## Rattus norvegicus Wdr91, WD repeat-containing protein 91

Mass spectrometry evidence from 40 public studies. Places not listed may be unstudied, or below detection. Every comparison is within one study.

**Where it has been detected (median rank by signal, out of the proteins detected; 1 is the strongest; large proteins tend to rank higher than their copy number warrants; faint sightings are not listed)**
NR8383 macrophages — rank 780 of 1300 (1 study)
INS-1 832/13 cells — rank 1400 of 3200 (1 study)
blood — rank 940 of 1400 (1 study)
neurointermediate lobe of pituitary — rank 2300 of 7400 (2 studies, 1900 to 2800)
spinal cord — rank 2300 of 6200 (3 studies, 1400 to 2500)
oligodendrocyte precursor cells — rank 1700 of 3400 (1 study)
frontal cortex — rank 2400 of 5800 (2 studies, 2300 to 2500)
liver — rank 2100 of 4600 (3 studies, 1900 to 2600)
PC12 cells — rank 1700 of 2900 (2 studies, 1100 to 2300)
spleen — rank 1700 of 2600 (1 study)
lateral septum — rank 2100 of 3800 (1 study)
kidney tubules — rank 2700 of 5900 (1 study)
INS-1E cells — rank 3700 of 10000 (1 study)
kidney — rank 2900 of 6200 (4 studies, 1900 to 3600)
NR8383 cells — rank 2900 of 6000 (1 study)
hippocampus — rank 3200 of 6800 (4 studies, 2500 to 4400)
heart primordium — rank 3300 of 7200 (1 study)
cerebellar white matter — rank 2800 of 4900 (1 study)
cerebellum molecular layer — rank 3000 of 5100 (1 study)
trigeminal ganglion — rank 2900 of 4800 (1 study)
cultured neuronal cells — rank 3600 of 6300 (1 study)
glomerulus — rank 3600 of 6200 (1 study)
Sertoli cells — rank 3000 of 4400 (1 study)
primitive heart tube — rank 3900 of 7100 (1 study)
INS-1 cells — rank 3300 of 5000 (1 study)
heart — rank 3900 of 6500 (2 studies, 3500 to 4200)
bone marrow mesenchymal stromal cells — rank 4500 of 7300 (1 study)

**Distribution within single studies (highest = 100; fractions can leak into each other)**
fractions of INS-1E cells: cytoplasm 100, membranes 55, whole 52, nucleus 32

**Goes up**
7-day myotubes vs undifferentiated myoblasts [membrane-enriched fraction of rat L6 myoblast cell line differentiated into myotubes]: 1.3× (n=3)
ATG5 knockout vs wild type [rat PC12 cells (total cell lysate)]: 2× (n=3)

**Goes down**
angiotumoroid (tumor cells plus microvascular fragments) vs tumor cell spheroid [angiotumoroids of primary rat breast tumor cells co-cultured with adipose-derived microvascular fragments in low-attachment culture vs spheroids of primary rat breast tumor cells grown in low-attachment culture]: 2.1× (n=4)
bronchopulmonary dysplasia model with vehicle vs sham [lungs of neonatal rats]: quantified only in Sham (n=6)

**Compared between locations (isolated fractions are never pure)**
defect callus with scaffold vs contralateral bone, diabetic rats, 21 days [femoral bone tissue of rats]: 1.4× lower (n=4)
nucleus vs total lysate [Rattus norvegicus INS-1E cells]: 1.7× lower (n=3)